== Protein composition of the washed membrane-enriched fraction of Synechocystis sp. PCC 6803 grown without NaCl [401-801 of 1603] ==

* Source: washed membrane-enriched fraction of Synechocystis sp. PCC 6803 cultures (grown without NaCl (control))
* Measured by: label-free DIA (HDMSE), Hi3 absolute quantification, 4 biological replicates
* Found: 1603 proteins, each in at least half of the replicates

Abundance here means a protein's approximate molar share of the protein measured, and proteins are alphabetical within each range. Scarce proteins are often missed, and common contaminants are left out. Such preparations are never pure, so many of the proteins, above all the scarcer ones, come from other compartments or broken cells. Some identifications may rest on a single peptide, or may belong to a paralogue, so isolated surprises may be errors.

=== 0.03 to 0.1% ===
Gene name,Protein name
apcC,"Phycobilisome 7.8 kDa linker polypeptide, allophycocyanin-associated, core"
apt,Adenine phosphoribosyltransferase
argC,N-acetyl-gamma-glutamyl-phosphate reductase
argD,Acetylornithine aminotransferase
argH,Argininosuccinate lyase
argJ,Arginine biosynthesis bifunctional protein ArgJ
aroB,3-dehydroquinate synthase
asnS,Asparagine--tRNA ligase
atpC,ATP synthase epsilon chain
bfrB,Bacterioferritin BfrB
carA,Carbamoyl phosphate synthase small chain
ccmK3,Carboxysome shell protein CcmK3
clpB1,Chaperone protein ClpB 1
clpB2,Chaperone protein ClpB 2
clpX,ATP-dependent Clp protease ATP-binding subunit ClpX
cysS,Cysteine--tRNA ligase
dapL,LL-diaminopimelate aminotransferase
ddl,D-alanine--D-alanine ligase
der,GTPase Der
dnaK3,Chaperone protein dnaK3
efp,Elongation factor P
fabZ,3-hydroxyacyl-[acyl-carrier-protein] dehydratase FabZ
fbp,"Fructose-1,6-bisphosphatase class 1"
fda,Fructose-bisphosphate aldolase class 1
folD,Bifunctional protein FolD
ftsY,Signal recognition particle receptor FtsY
gdhA,NADP-specific glutamate dehydrogenase
ggpS,Glucosylglycerol-phosphate synthase
glgC,Glucose-1-phosphate adenylyltransferase
glgP,Glycogen phosphorylase
glk,Glucokinase
glmU,Bifunctional protein GlmU
glyQ,Glycine--tRNA ligase alpha subunit
gpsA,Glycerol-3-phosphate dehydrogenase [NAD(P)+]
gpx1,Hydroperoxy fatty acid reductase gpx1
groES,Co-chaperonin GroES
gshB,Glutathione synthetase
hemA,Glutamyl-tRNA reductase
hemB,Delta-aminolevulinic acid dehydratase
hhoA,Putative serine protease HhoA
hisA,1-(5-phosphoribosyl)-5-[(5-phosphoribosylamino)methylideneamino] imidazole-4-carboxamide isomerase
hisF,Imidazole glycerol phosphate synthase subunit HisF
hisZ,ATP phosphoribosyltransferase regulatory subunit
hom,Homoserine dehydrogenase
ilvD,Dihydroxy-acid dehydratase
ispH,4-hydroxy-3-methylbut-2-enyl diphosphate reductase
kaiC1,Circadian clock oscillator protein KaiC 1
kaiC3,Circadian clock protein KaiC3
lepA,Elongation factor 4
lpdA,Dihydrolipoyl dehydrogenase
lpxB,Lipid-A-disaccharide synthase
lysS,Lysine--tRNA ligase
metG,Methionine--tRNA ligase
metH,Methionine synthase
murC,UDP-N-acetylmuramate--L-alanine ligase
murE,"UDP-N-acetylmuramoyl-L-alanyl-D-glutamate--2,6-diaminopimelate ligase"
murF,UDP-N-acetylmuramoyl-tripeptide--D-alanyl-D-alanine ligase
murG,UDP-N-acetylglucosamine--N-acetylmuramyl-(pentapeptide) pyrophosphoryl-undecaprenol N-acetylglucosamine transferase
murQ,N-acetylmuramic acid 6-phosphate etherase
ndbB,Demethylphylloquinone reductase NdbB
ndhM,NAD(P)H-quinone oxidoreductase subunit M
ndhO,NAD(P)H-quinone oxidoreductase subunit O
nhaS3,High-affinity Na(+)/H(+) antiporter NhaS3
ntcA,Global nitrogen regulator
nusB,Transcription antitermination protein NusB
pfkA1,ATP-dependent 6-phosphofructokinase 1
plsX,Phosphate acyltransferase
ppsA,Phosphoenolpyruvate synthase
proA1,Gamma-glutamyl phosphate reductase 1
proS,Proline--tRNA ligase
psb34,Photosystem II assembly protein Psb34
psbV,Photosystem II extrinsic protein V
purC,Phosphoribosylaminoimidazole-succinocarboxamide synthase
purK,N5-carboxyaminoimidazole ribonucleotide synthase
purM,Phosphoribosylformylglycinamidine cyclo-ligase
purQ,Phosphoribosylformylglycinamidine synthase subunit PurQ
purT,Formate-dependent phosphoribosylglycinamide formyltransferase
pyrE,Orotate phosphoribosyltransferase
pyrR,Bifunctional protein PyrR
rplD,Large ribosomal subunit protein uL4
rplF,Large ribosomal subunit protein uL6
rplI,Large ribosomal subunit protein bL9
rplM,Large ribosomal subunit protein uL13
rplO,Large ribosomal subunit protein uL15
rplS,Large ribosomal subunit protein bL19
rplT,Large ribosomal subunit protein bL20
rplY,Large ribosomal subunit protein bL25
rpmB,Large ribosomal subunit protein bL28
rpsF,Small ribosomal subunit protein bS6
rpsI,Small ribosomal subunit protein uS9
rpsP,Small ribosomal subunit protein bS16
secY,Protein translocase subunit SecY
sigA,RNA polymerase sigma factor SigA
sll0038,PatA subfamily
sll0039,CheY subfamily
sll0043,CheA like protein
sll0048,Sll0048 protein
sll0086,Putative arsenical pump-driving ATPase
sll0103,Uncharacterized protein sll0103
sll0148,Sll0148 protein
sll0157,Sll0157 protein
sll0163,Uncharacterized WD repeat-containing protein sll0163
sll0169,Sll0169 protein
sll0208,Aldehyde decarbonylase
sll0318,Sll0318 protein
sll0319,Sll0319 protein
sll0335,Uncharacterized protein sll0335
sll0374,High-affinity branched-chain amino acid transport ATP-binding protein
sll0446,Sll0446 protein
sll0487,Sll0487 protein
sll0497,Sll0497 protein
sll0524,Sll0524 protein
sll0558,Ycf53-like protein
sll0585,Sll0585 protein
sll0602,Sll0602 protein
sll0749,Sll0749 protein
sll0759,ABC transporter
sll0764,High-affinity branched-chain amino acid transport ATP-binding protein
sll0837,Sll0837 protein
sll0887,Sll0887 protein
sll0921,NarL subfamily
sll0923,Exopolysaccharide export protein
sll0936,Uncharacterized protein sll0936
sll1053,Sll1053 protein
sll1071,Sll1071 protein
sll1080,Sll1080 protein
sll1143,ATP-dependent DNA helicase (EC 3.6.4.12)
sll1290,Uncharacterized ribonuclease sll1290
sll1296,CheA like protein
sll1307,Sll1307 protein
sll1314,C4-dicarboxylase binding protein
sll1343,Aminopeptidase
sll1384,Sll1384 protein
sll1388,Universal stress protein Sll1388
sll1453,Nitrate transport protein NrtD
sll1528,Sll1528 protein
sll1530,Sll1530 protein
sll1581,GumB protein
sll1583,DNA ligase
sll1594,Rubisco operon transcriptional regulator
sll1625,Succinate dehydrogenase iron-sulfur subunit (EC 1.3.5.1)
sll1641,Glutamate decarboxylase (EC 4.1.1.15)
sll1682,Alanine dehydrogenase (EC 1.4.1.1)
sll1693,Sll1693 protein
sll1702,Ycf51-like protein
sll1709,Glucose dehydrogenase
sll1785,Sll1785 protein
sll1835,Sll1835 protein
sll1862,Sll1862 protein
sll1866,Sll1866 protein
sll1888,Sensory transduction histidine kinase
sll1949,Sll1949 protein
sll1971,Sll1971 protein
sll1981,Acetolactate synthase
slr0021,Putative protease slr0021
slr0074,Iron-sulfur cluster assembly SufBD family protein slr0074
slr0076,Iron-sulfur cluster assembly SufBD family protein slr0076
slr0089,Delta(24)-sterol C-methyltransferase
slr0106,Slr0106 protein
slr0209,Slr0209 protein
slr0233,Thioredoxin-like protein slr0233
slr0480,Ycf46 protein
slr0503,Ycf66-like protein
slr0565,Slr0565 protein
slr0607,Slr0607 protein
slr0613,Slr0613 protein
slr0624,Slr0624 protein
slr0626,Slr0626 protein
slr0637,Slr0637 protein
slr0650,Slr0650 protein
slr0657,Aspartate kinase
slr0708,Slr0708 protein
slr0721,Malic enzyme
slr0729,Thylakoid-associated protein slr0729
slr0821,Putative sulfur carrier protein slr0821
slr0835,MoxR protein
slr0876,Slr0876 protein
slr0907,Slr0907 protein
slr0929,Slr0929 protein
slr1034,Thylakoid-associated single-stranded DNA-binding protein slr1034
slr1042,CheY subfamily
slr1097,Slr1097 protein
slr1139,Thioredoxin-like protein slr1139
slr1160,Slr1160 protein
slr1161,Slr1161 protein
slr1173,Slr1173 protein
slr1275,Slr1275 protein
slr1299,UDP-glucose 6-dehydrogenase (EC 1.1.1.22)
slr1302,Slr1302 protein
slr1331,Processing protease
slr1334,Slr1334 protein
slr1363,Slr1363 protein
slr1385,Slr1385 protein
slr1434,NAD(P) transhydrogenase subunit beta (EC 7.1.1.1) (Nicotinamide nucleotide transhydrogenase subunit beta)
slr1533,Slr1533 protein
slr1579,Slr1579 protein
slr1609,Long-chain-fatty-acid CoA ligase
slr1618,Slr1618 protein
slr1658,Slr1658 protein
slr1693,PatA subfamily
slr1694,Activator of photopigment and puc expression
slr1717,Uncharacterized protein slr1717
slr1722,IMP dehydrogenase subunit
slr1724,Slr1724 protein
slr1735,ABC transporter
slr1744,N-acetylmuramoyl-L-alanine amidase
slr1761,Peptidyl-prolyl cis-trans isomerase (EC 5.2.1.8)
slr1768,Slr1768 protein
slr1852,Slr1852 protein
slr1857,Glycogen operon protein GlgX
slr1944,Slr1944 protein
slr1949,Thylakoid membrane protein slr1949
slr1958,Slr1958 protein
slr1962,Slr1962 protein
slr2105,Slr2105 protein
slr2144,Slr2144 protein
slr5088,Slr5088 protein
slr6012,Slr6012 protein (Slr6071 protein)
slr8015,ParA family plasmid partitioning protein
spkB,Serine/threonine-protein kinase B
ssb,Single-stranded DNA-binding protein 1
ssl0294,UPF0426 protein ssl0294
ssr0332,Ssr0332 protein
ssr2998,Ssr2998 protein
thf1,Protein Thf1
thiC,Phosphomethylpyrimidine synthase
topA,DNA topoisomerase 1
trpC,Indole-3-glycerol phosphate synthase
trpE,Anthranilate synthase component 1
tyrS,Tyrosine--tRNA ligase
upp,Uracil phosphoribosyltransferase

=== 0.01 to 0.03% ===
Symbol,Description
accD,Acetyl-coenzyme A carboxylase carboxyl transferase subunit beta
argF,Ornithine carbamoyltransferase
aroA,3-phosphoshikimate 1-carboxyvinyltransferase
aspC,Aspartate aminotransferase
btpA,Photosystem I biogenesis protein BtpA
ccmL,Carboxysome shell vertex protein CcmL
crhR,RNA helicase CrhR
crtQ,Zeta-carotene desaturase
cugP,UTP--glucose-1-phosphate uridylyltransferase
fabD,Malonyl CoA-acyl carrier protein transacylase
fabH,Beta-ketoacyl-[acyl-carrier-protein] synthase III
folB,Probable dihydroneopterin aldolase
frr,Ribosome-recycling factor
ftsH1,ATP-dependent zinc metalloprotease FtsH 1
gabD,Probable succinate-semialdehyde dehydrogenase [NADP(+)]
gap1,Glyceraldehyde-3-phosphate dehydrogenase 1
gltS,Ferredoxin-dependent glutamate synthase 2
gpmI,"2,3-bisphosphoglycerate-independent phosphoglycerate mutase"
gpx2,Hydroperoxy fatty acid reductase Gpx2
hemJ,Protoporphyrinogen IX oxidase
hglK,HglK
hhoB,Putative serine protease HhoB
hisI,Histidine biosynthesis bifunctional protein HisIE
icd,Isocitrate dehydrogenase [NADP]
infA,Translation initiation factor IF-1
kaiB1,Circadian clock oscillator protein KaiB1
leuD,3-isopropylmalate dehydratase small subunit
moeA,Molybdopterin molybdenumtransferase
murD,UDP-N-acetylmuramoylalanine--D-glutamate ligase
nadK1,NAD kinase 1
ndhF,NAD(P)H-quinone oxidoreductase chain 5
nrtB,Nitrate import permease protein NrtB
pcyA,Phycocyanobilin:ferredoxin oxidoreductase
pds,Phytoene dehydrogenase
pepA,Probable cytosol aminopeptidase
phaB,Acetoacetyl-CoA reductase
ppa,Inorganic pyrophosphatase
ppk,Polyphosphate kinase
proA2,Gamma-glutamyl phosphate reductase 2
proB,Glutamate 5-kinase
pth,Peptidyl-tRNA hydrolase
pyrG,CTP synthase
queA,S-adenosylmethionine:tRNA ribosyltransferase-isomerase
raf1,RuBisCO accumulation factor 1
rplU,Large ribosomal subunit protein bL21
rpmA,Large ribosomal subunit protein bL27
rps1b,Small ribosomal subunit protein bS1B
rpsM,Small ribosomal subunit protein uS13
rpsQ,Small ribosomal subunit protein uS17
sbpA,Sulfate-binding protein
secF,Protein translocase subunit SecF
sll0066,Sll0066 protein
sll0068,Sll0068 protein
sll0096,Sll0096 protein
sll0136,Aminopeptidase P
sll0147,Sll0147 protein
sll0185,Sll0185 protein
sll0209,Long-chain acyl-[acyl-carrier-protein] reductase
sll0412,UPF0754 thylakoid membrane protein sll0412
sll0414,Sll0414 protein
sll0418,"2-methyl-6-phytyl-1,4-hydroquinone methyltransferase"
sll0445,Sll0445 protein
sll0471,Sll0471 protein
sll0493,Sll0493 protein
sll0501,Uncharacterized glycosyltransferase sll0501
sll0601,Deaminated glutathione amidase
sll0625,Sll0625 protein
sll0712,Cysteine synthase
sll0813,Cytochrome c oxidase subunit 2 (EC 1.9.3.1)
sll0854,Sll0854 protein
sll0877,Sll0877 protein
sll0895,Ammonium transport protein
sll1039,Sll1039 protein
sll1049,Sll1049 protein
sll1109,Sll1109 protein
sll1178,Uncharacterized protein sll1178
sll1226,Hydrogenase large subunit
sll1273,Sll1273 protein
sll1284,Serine esterase
sll1292,CheY subfamily
sll1334,Sll1334 protein
sll1380,Sll1380 protein
sll1484,NADH dehydrogenase
sll1512,Uncharacterized HTH-type transcriptional regulator sll1512
sll1546,Exopolyphosphatase
sll1557,Succinyl-CoA synthetase
sll1568,Fibrillin
sll1571,Sll1571 protein
sll1735,Uncharacterized protein sll1735
sll1769,Thylakoid protein sll1769
sll1925,Sll1925 protein
sll1950,Sll1950 protein
sll2009,Processing protease
sll5059,Two-component response regulator
sll7087,CRISPR type III-associated protein domain-containing protein
sll7090,DUF3692 domain-containing protein
slr0073,Sensory transduction histidine kinase
slr0079,General secretion pathway protein E
slr0172,IMP dehydrogenase
slr0208,Peptidylprolyl isomerase (EC 5.2.1.8)
slr0211,Slr0211 protein
slr0226,Slr0226 protein
slr0287,Slr0287 protein
slr0338,Slr0338 protein
slr0384,Slr0384 protein
slr0427,CinA-like protein
slr0442,Slr0442 protein
slr0453,Probable phosphoketolase
slr0467,Conserved component of ABC transporter for natural amino acids
slr0477,Phosphoribosylglycinamide formyltransferase (EC 2.1.2.2) (5'-phosphoribosylglycinamide transformylase) (GAR transformylase) (GART)
slr0484,Sensory transduction histidine kinase
slr0537,Uncharacterized sugar kinase slr0537
slr0591,Ribonucleoside-diphosphate reductase subunit beta (EC 1.17.4.1)
slr0645,Slr0645 protein
slr0659,Oligopeptidase A
slr0677,Putative biopolymer transport protein ExbB-like 2
slr0678,Putative biopolymer transport protein ExbD
slr0692,Ycf45 protein
slr0719,Slr0719 protein
slr0730,Slr0730 protein
slr0740,Slr0740 protein
slr0842,Slr0842 protein
slr0863,Metalloprotease slr0863
slr0912,Slr0912 protein
slr0930,Slr0930 protein
slr0948,Slr0948 protein
slr0990,Glutamate--cysteine ligase (EC 6.3.2.2)
slr0992,Putative tRNA (cytidine(34)-2'-O)-methyltransferase
slr1101,Universal stress protein Slr1101
slr1201,Slr1201 protein
slr1216,Magnesium transporter MgtE
slr1218,Slr1218 protein
slr1240,Slr1240 protein
slr1258,Slr1258 protein
slr1261,Uncharacterized protein slr1261
slr1379,Cytochrome oxidase d subunit I
slr1437,Slr1437 protein
slr1438,Slr1438 protein
slr1513,Membrane-associated protein slr1513
slr1515,Slr1515 protein
slr1535,Slr1535 protein
slr1537,Slr1537 protein
slr1557,Slr1557 protein
slr1610,Slr1610 protein
slr1616,Slr1616 protein
slr1666,Pleiotropic regulatory protein
slr1681,Slr1681 protein
slr1740,Extracellular solute-binding protein
slr1784,Biliverdin reductase
slr1796,Thylakoid membrane protein slr1796
slr1854,Slr1854 protein
slr1909,NarL subfamily
slr1916,Esterase
slr1975,Renin-binding protein
slr2005,Slr2005 protein
slr2025,Slr2025 protein
slr2122,Slr2122 protein
slr2123,D-isomer specific 2-hydroxyacid dehydrogenase family
spkA,Serine/threonine-protein kinase A
spkC,Serine/threonine-protein kinase C
srrA,SrrA
ssl0353,Ssl0353 protein
ssl2148,Ssl2148 protein
ssr3341,Ssr3341 protein
stpA,Glucosylglycerol-phosphate phosphatase
surE,5'-nucleotidase SurE
thrB,Homoserine kinase
thrC,Threonine synthase
trmFO,Methylenetetrahydrofolate--tRNA-(uracil-5-)-methyltransferase TrmFO
uppS,Isoprenyl transferase